# TBC1 domain family member 21 (Tbc1d21) in Rattus norvegicus [E9PT72]

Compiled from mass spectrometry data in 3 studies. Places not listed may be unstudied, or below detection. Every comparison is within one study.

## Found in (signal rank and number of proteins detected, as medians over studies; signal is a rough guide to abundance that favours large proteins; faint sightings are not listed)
• spermatids; #690 of 4200 (1 study)
• spermatocytes; #910 of 4300 (1 study)
• testis; #1600 of 4400 (2 studies, 1100 to 2000)

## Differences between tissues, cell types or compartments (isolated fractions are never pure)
• Rattus norvegicus; testis vs kidney: quantified only in testis (n=4)